**rbg-5, U3 small nucleolar RNA-associated protein 10 in Neurospora crassa**

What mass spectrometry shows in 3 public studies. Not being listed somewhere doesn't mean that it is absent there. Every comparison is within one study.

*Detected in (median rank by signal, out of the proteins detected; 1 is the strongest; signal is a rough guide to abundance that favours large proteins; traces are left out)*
* cultured cells — #900 of 3200 (2 studies, 340 to 1500)
* mycelium — #1200 of 3600 (1 study)
* conidia — #1600 of 3600 (1 study)